Title: Homo sapiens Insulin-like growth factor-binding protein 6 (IGFBP6) [P24592]

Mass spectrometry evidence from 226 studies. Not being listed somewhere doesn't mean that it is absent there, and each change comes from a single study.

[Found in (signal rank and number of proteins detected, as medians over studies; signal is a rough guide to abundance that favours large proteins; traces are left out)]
  aqueous humor	no. 68 of 700 (7 studies, 34 to 160)
  cerebrospinal fluid	no. 100 of 680 (32 studies, middle half 72 to 140)
  amniotic fluid	no. 220 of 1700 (2 studies, 160 to 280)
  vitreous humor	no. 140 of 600 (4 studies, 93 to 270)
  dermal interstitial fluid	no. 180 of 480 (1 study)
  seroma fluid	no. 130 of 210 (1 study)
  surgical drain fluid	no. 420 of 1700 (1 study)
  blood serum	no. 280 of 450 (8 studies, middle half 220 to 310)
  blood plasma	no. 320 of 570 (13 studies, middle half 300 to 340)
  outer annulus fibrosus	no. 530 of 1500 (1 study)
  synovial fluid	no. 330 of 490 (1 study)
  germinal vesicle oocytes	no. 1200 of 6000 (1 study)
  drain fluid	no. 640 of 1500 (1 study)
  carotid artery	no. 800 of 2200 (1 study)
  thyroid	no. 780 of 1900 (1 study)
  follicular fluid	no. 560 of 980 (1 study)
  bronchoalveolar lavage fluid	no. 570 of 910 (3 studies, 340 to 790)
  infrarenal aorta	no. 930 of 2300 (1 study)
  BT40 cells	no. 1300 of 4600 (1 study)
  urine	no. 930 of 2200 (5 studies, 660 to 1100)
  synovial membrane	no. 1800 of 7000 (1 study)
  PEO1 cells	no. 1900 of 6300 (1 study)
  mitral valve	no. 1300 of 3000 (1 study)
  mesenchymal stem cells	no. 2100 of 6800 (1 study)
  mural thrombus	no. 1100 of 1700 (1 study)
  tear fluid	no. 1400 of 2700 (4 studies, 840 to 2100)
  carotid atherosclerotic plaque	no. 1800 of 4400 (1 study)
  muscle-tendon tissue	no. 1500 of 3000 (1 study)
  aortic valve	no. 1700 of 3800 (1 study)
  OV231 cells	no. 2400 of 7200 (1 study)
  HPAF-II cells	no. 1700 of 2700 (1 study)
  skin	no. 2800 of 5100 (2 studies, 2700 to 2800)
  2-cell embryo	no. 3300 of 6100 (1 study)
  HT-29 cells	no. 4100 of 9100 (3 studies, 3600 to 5800)
  hESC-derived organoids	no. 3600 of 7200 (1 study)
  SW1990 cells	no. 3600 of 7000 (1 study)
  thyroid gland	no. 2800 of 4000 (1 study)
  dermal fibroblasts	no. 3800 of 6700 (2 studies, 3000 to 4700)
  HaCaT cells	no. 4400 of 9000 (2 studies, 4300 to 4600)
  U-87 MG cells	no. 4100 of 7400 (3 studies, 1700 to 4100)
  left atrium	no. 3700 of 5300 (1 study)
  HPAC cells	no. 4000 of 6100 (1 study)
  mesangial cells	no. 4200 of 6800 (1 study)
  choroid plexus organoids	no. 4200 of 6300 (1 study)
  HFFF2 cells	no. 4400 of 6700 (1 study)
  PC-3 cells	no. 4800 of 7500 (1 study)
  N/TERT-1 keratinocytes	no. 4600 of 6900 (1 study)
  HFFF-TERT fibroblasts (Homo sapiens with Human betaherpesvirus 5)	no. 4900 of 7800 (1 study)
  A431 cells	no. 5000 of 8000 (2 studies, 4600 to 5500)
  EBC-1 cells	no. 4700 of 7100 (1 study)
  AsPC-1 cells	no. 4600 of 6700 (1 study)
  pancreatic tumor	no. 5200 of 8200 (2 studies, 5100 to 5300)
  head and neck squamous cell carcinoma tumor	no. 6000 of 9200 (1 study)

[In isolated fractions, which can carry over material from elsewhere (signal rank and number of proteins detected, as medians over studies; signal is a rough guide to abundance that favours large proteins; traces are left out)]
  1411H cells, culture medium	no. 7 of 990 (1 study)
  hBMSC-TERT cells, culture medium	no. 3 of 180 (1 study)
  ASC52telo cells, extracellular vesicles	no. 30 of 3700 (1 study)
  BxPC-3 cells, culture medium	no. 27 of 2600 (1 study)
  MIA PaCa-2 cells, culture medium	no. 28 of 2500 (3 studies, 25 to 88)
  aqueous humor, depleted of abundant proteins	no. 16 of 530 (1 study)
  cerebrospinal fluid, bead-enriched fraction	no. 22 of 880 (1 study)
  HaCaT cells, culture medium	no. 28 of 1100 (3 studies, 5 to 120)
  dental pulp stem cells, culture medium	no. 43 of 2300 (1 study)
  mesenchymal stromal cells, extracellular vesicles	no. 54 of 2200 (1 study)
  HS-5 cells, culture medium	no. 58 of 1900 (1 study)
  HT-29 cells, culture medium	no. 68 of 2200 (1 study)
  adipose-derived mesenchymal stem cells, culture medium	no. 26 of 270 (1 study)
  COLO 205 cells, culture medium	no. 80 of 2200 (1 study)
  bone marrow mesenchymal stromal cells, culture medium	no. 60 of 1100 (2 studies, 51 to 70)
  A549 cells, culture medium	no. 69 of 1400 (3 studies, 46 to 110)
  A431 cells, culture medium	no. 62 of 1100 (1 study)
  WI-26 fibroblasts, culture medium	no. 91 of 2000 (1 study)
  dermal fibroblasts, culture medium	no. 49 of 540 (3 studies, 29 to 180)
  stem cells from human exfoliated deciduous teeth, culture medium	no. 110 of 2100 (1 study)
  cerebrospinal fluid, depleted of abundant proteins	no. 68 of 730 (4 studies, 62 to 140)
  SW480 cells, culture medium	no. 160 of 3700 (2 studies, 26 to 290)
  mesenchymal stem cells, culture medium	no. 84 of 950 (1 study)
  adipose-derived mesenchymal stromal cells, culture medium	no. 84 of 870 (4 studies, 48 to 180)
  synovial fluid, depleted of abundant proteins	no. 62 of 350 (1 study)
  adipose-derived stem cells, culture medium	no. 99 of 700 (1 study)
  SUIT-2 cells, culture medium	no. 180 of 1900 (1 study)
  AsPC-1 cells, culture medium	no. 150 of 1300 (1 study)
  pancreatic stellate cells, culture medium	no. 190 of 2100 (1 study)
  HNSCC cell lines, culture medium	no. 250 of 3000 (1 study)
  iPSC-derived cardiomyocytes, culture medium	no. 180 of 1500 (1 study)
  aorta, heparin cation exchange peak	no. 210 of 1900 (1 study)
  pancreatic cells, culture medium	no. 98 of 370 (1 study)
  hTERT-RPE1 cells, culture medium	no. 120 of 540 (1 study)
  RKO cells, culture medium	no. 250 of 2200 (1 study)
  MDA-MB-231 cells, culture medium	no. 260 of 2300 (2 studies, 69 to 460)
  blood serum, depleted of abundant proteins	no. 140 of 570 (2 studies, 68 to 210)
  Capan-2 cells, culture medium	no. 140 of 560 (1 study)
  Caco-2 cells, culture medium	no. 270 of 2200 (1 study)
  blood plasma, depleted of abundant proteins	no. 280 of 1900 (6 studies, 210 to 440)
  bone marrow mesenchymal stem cells, culture medium	no. 190 of 870 (1 study)
  colorectal cancer organoids, culture medium	no. 420 of 3700 (1 study)
  pancreatic cancer cell lines, culture medium	no. 380 of 2900 (2 studies, 250 to 500)
  cancer-associated fibroblasts, culture medium	no. 460 of 4100 (1 study)
  cancer-associated myofibroblasts, culture medium	no. 230 of 1000 (1 study)
  LN-308 cells, culture medium	no. 240 of 1100 (1 study)
  HCT116 cells, culture medium	no. 360 of 2400 (2 studies, 160 to 570)
  colorectal cancer cell lines, culture medium	no. 480 of 4100 (1 study)
  PANC-1 cells, culture medium	no. 350 of 2000 (2 studies, 100 to 600)
  cerebrospinal fluid, extracellular vesicles	no. 290 of 1300 (1 study)
  induced pluripotent stem cells, culture medium	no. 340 of 1600 (1 study)
  fibroblasts, culture medium	no. 320 of 1300 (1 study)
  keratinocytes, culture medium	no. 370 of 1600 (1 study)
  H1975 cells, culture medium	no. 330 of 1200 (1 study)
  glioblastoma cells, culture medium	no. 480 of 2400 (1 study)
  AGS cells, extracellular vesicles	no. 380 of 1400 (1 study)
  LS1034 cells, culture medium	no. 820 of 5700 (1 study)
  HT-29 cells, extracellular vesicles	no. 570 of 2300 (1 study)
  COLO 205 cells, extracellular vesicles	no. 550 of 2100 (1 study)
  Man-13 embryonic stem cells, culture medium	no. 620 of 2300 (1 study)
  iPSC-derived astrocytes, culture medium	no. 920 of 3100 (1 study)
  lung cancer cell lines, culture medium	no. 1100 of 4100 (1 study)
  HBEC34-KT cells, culture medium	no. 1500 of 5000 (1 study)

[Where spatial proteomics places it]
  nucleus (UniProt gives secreted)	NCI-H727 cells
  plasma membrane	A549 cells

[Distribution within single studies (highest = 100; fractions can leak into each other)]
  upper aerodigestive tract cancer cell lines 100, pancreas cancer cell lines 60, pleura cancer cell lines 48, thyroid cancer cells 37, down to haematopoietic and lymphoid cancer cell lines 6
  HCC1937 cells 100, HCC70 cells 19, HCC1187 cells 18, LCC2 cells 16, down to SK-BR-3 cells 10
  HCC38 cells 100, SUM149PT cells 68, HCC1143 cells 40, MDA-MB-157 cells 32, down to HCC1419 cells 21
  HCC1937 cells 100, MDA-MB-453 cells 41, MDA-MB-231 cells 35, MDA-MB-468 cells 31, down to HCC1599 cells 25
  cancer-associated fibroblasts culture medium 100, colorectal cancer cell lines culture medium 99, pancreatic cancer cell lines culture medium 89, lung cancer cell lines culture medium 44
  NCI-H1975 cells culture medium 100, NCI-H1437 cells culture medium 1, NCI-H23 cells culture medium 1

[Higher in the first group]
  LPS (24 h) vs untreated [differentiated polarized monolayers of human ARPE-19 cells]: 1.4x (n=3)
  STBD1 siRNA knockdown vs control siRNA [human clear cell renal cell carcinoma (ccRCC) cell line cells]: 2.2x (n=3)
  wild-type anastellin (30 µM, 24 h) vs untreated [conditioned basal media from primary human coronary artery smooth muscle cells]: 1.6x (n=3)
  L37AY40A mutant anastellin (30 µM, 24 h) vs untreated [conditioned basal media from primary human coronary artery smooth muscle cells]: 3.6x (n=3)
  STM METTL3 inhibitor vs DMSO [cultured human cells]: 2.1x (n=4)
  conversion into adipocyte-like cells vs non-converted fibroblasts [normal human dermal fibroblasts cultured in vitro]: 6.3x (n=6)
  Sendai virus infection vs uninfected [subcellular fractions of human fibroblast cells]: 1.7x (n=3)
  Sendai virus (6 h) vs uninfected [human fibroblast cells]: 1.9x (n=2)
  Sendai virus (8 h) vs uninfected [human fibroblast cells]: 3x (n=2)
  HSV-1 infection 36 h vs 0 h [human gingival fibroblasts cultured in vitro]: 1.7x (n=3)
  HSV-1 infection 48 h vs 0 h [human gingival fibroblasts cultured in vitro]: 1.8x (n=3)
  HSV-1 infection 72 h vs 0 h [human gingival fibroblasts cultured in vitro]: 2.2x (n=3)
  differentiated glioma cells vs glioma stem-like cells [conditioned medium of patient-derived human glioblastoma cell lines MGG4, MGG6 and MGG8]: quantified only in differentiated cells (n=3)
  CB039 (24 h) vs DMSO [human HCT-116 colon cancer cells]: 1.6x (n=4)
  simvastatin (25 µM, 48 h) vs vehicle control [human HepG2 cells]: quantified only in simvastatin (n=3, technical repeats)
  pitavastatin (24 h) vs DMSO, in BRAF-inhibitor resistant cells [human K029A melanoma cells]: 6x (n=3)
  chronic BRAF-inhibitor resistant vs parental, both DMSO-treated [human K029A melanoma cells]: 7.1x (n=3)
  wheldone (1 µM, 24 h) vs DMSO [human OV231 ovarian cancer cells]: 2.5x (n=3)
  wheldone (1 µM, 24 h) vs DMSO [human OV81.2 ovarian cancer cells]: 2.4x (n=3)
  PC3 prostate cancer cells vs benign RWPE-1 cells, both in MEM [human PC3 prostate cancer cells vs human RWPE-1 benign prostate epithelial cells]: quantified only in PC3 (n=3)
  compound T (48 h) vs DMSO [human PC3 cells]: 2.8x (n=3)
  10 µM TBBPA vs DMSO (8 days) [in vitro differentiated human SGBS adipocytes]: 3.2x (n=4)
  differentiation for 10 days vs undifferentiated, wild type [human SH-SY5Y neuroblastoma cells]: quantified only in WT differentiated 10 (n=3)
  chemotherapy vs DMSO [human SW620 colorectal adenocarcinoma cells expressing HLA-A*03:01]: 1.6x (n=3)
  CKD stage 5 vs healthy controls [urine of adult people]: 58x (n=6)
  CKD stage 5 vs CKD stage 1 [urine of adult people]: 150x (n=9)
  recipients 4 weeks after transplantation vs donors before transplantation [urine of people in living kidney transplantation]: 5.9x (n=23)
  reconditioning with whole blood vs decellularized [tissue-engineered human veins]: 4.7x (n=15)

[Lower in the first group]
  2-cell embryo vs germinal vesicle oocyte [human oocytes and preimplantation embryos from clinically discarded material]: 11x (n=2)
  A. baumannii outer membrane vesicles (100 μg/ml, 3 h) vs PBS [human A549 lung epithelial cells]: 5x (n=5)
  HSL siRNA knockdown vs control GFP siRNA [conditioned medium of human adipocytes differentiated in culture from adipose-derived stem cells]: 1.7x (n=8)
  osteogenic induction for 14 days vs growth medium (day 0), mock control cells [human ASC/TERT1 adipose-derived mesenchymal stem cells carrying an empty vector]: 3.6x (n=3)
  osteogenic induction for 14 days vs growth medium (day 0), control shRNA cells [human ASC/TERT1 adipose-derived mesenchymal stem cells carrying a control shRNA vector]: 6.2x (n=3)
  COVID-19 patients vs healthy controls [high-abundance-protein-depleted serum from adult humans]: 1.4x (n=7)
  CHIR99021 plus IFN-gamma vs IFN-gamma alone [concentrated conditioned medium of human bone marrow-derived multipotent stromal cells cultured in serum-free medium]: 1.6x (n=4)
  triple-negative breast tumor vs matched adjacent non-tumor tissue [surgically resected breast tissue from patients with triple-negative breast cancer]: 3.8x (n=9)
  0.1% blood spike-in vs no blood [cerebrospinal fluid from human donors]: 1.8x (n=4)
  1% blood spike-in vs no blood [cerebrospinal fluid from human donors]: 12x (n=4)
  V8 protease (24 h) vs vehicle control [culture medium of human HaCaT keratinocytes]: 1.7x (n=5)
  vaccinia virus 6 h vs 18 h mock [human HFFF-TERT fibroblasts]: 1.5x (n=3)
  vaccinia virus 8 h vs 18 h mock [human HFFF-TERT fibroblasts]: 1.7x (n=3)
  vaccinia virus 12 h vs 18 h mock [human HFFF-TERT fibroblasts]: 2.1x (n=3)
  vaccinia virus 18 h vs 18 h mock [human HFFF-TERT fibroblasts]: 2.1x (n=3)
  vaccinia virus vs mock, both with AraC for 6 h [human HFFF-TERT fibroblasts]: 1.4x (n=3)
  10 mM FAC with copper vs 10 mM FAC alone [human Huh7 hepatoma cells]: 1.7x (n=4)
  iPSC 201B7 vs parental dermal fibroblasts [human induced pluripotent stem cells 201B7 vs human dermal fibroblasts HDF1388 in culture]: 8.7x (n=3)
  aneurysm tissue without thrombus vs control aorta [infrarenal abdominal aorta tissue from human adults]: 9.3x (n=5)
  erdafitinib-resistant vs parental [human JMSU1 bladder cancer cells]: 1.9x (n=3)
  pitavastatin plus GGPP vs pitavastatin alone, in BRAF-inhibitor resistant cells [human K029A melanoma cells]: 7.3x (n=3)
  TGF-β1 (48 h) vs untreated [culture medium of human kidney PDGFRβ+ mesenchymal cells]: 1.9x (n=3)
  TGF-β1 (72 h) vs untreated [culture medium of human kidney PDGFRβ+ mesenchymal cells]: 2.1x (n=3)
  TGF-β1 (96 h) vs untreated [culture medium of human kidney PDGFRβ+ mesenchymal cells]: 2.4x (n=3)
  TGF-β1 vs untreated [human LX-2 hepatic stellate cell line lysates]: 2.5x (n=6)
  TGF-β1 vs untreated [conditioned medium of human LX-2 hepatic stellate cell line]: 2.1x (n=4)
  IFN-γ (24 h) vs no IFN-γ, both with PTP4A1 siRNA [human NCI-H1944 lung adenocarcinoma cells]: 1.4x (n=3)
  IFN-γ (48 h) vs no IFN-γ, both with PTP4A1 siRNA [human NCI-H1944 lung adenocarcinoma cells]: 1.3x (n=3)
  5 uM brequinar (7 days) vs DMSO [human PaTu-8902 pancreatic cancer cells]: 1.9x (n=3)
  SW620 vs SW480 cells [human SW620 colorectal adenocarcinoma cells vs human SW480 colorectal adenocarcinoma cells]: 1.3x (n=3)

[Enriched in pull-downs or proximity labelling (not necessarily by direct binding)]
  StcE E447D pull-down vs unenriched lysate [StcE E447D mucin pull-downs from human Capan-2 pancreatic cancer cell lysate vs human Capan-2 pancreatic cancer cell lysate]: 3000x (n=3)

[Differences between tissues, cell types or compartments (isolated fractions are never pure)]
  anion exchange late peak vs protein extract [guanidine-HCl extracts of thoracic aortic aneurysm tissue from patients]: 28x lower (n=4)
  heparin cation exchange peak vs protein extract [guanidine-HCl extracts of thoracic aortic aneurysm tissue from patients]: 18x higher (n=4)
  extracellular vesicles vs input CSF [Homo sapiens cerebrospinal fluid]: 9x lower (n=2, technical repeats)
  cultured fibroblasts vs cultured keratinocytes [Homo sapiens]: quantified only in fibroblasts (n=5)
  HT-29 cells vs iPSCs [Homo sapiens]: 4x higher (n=3)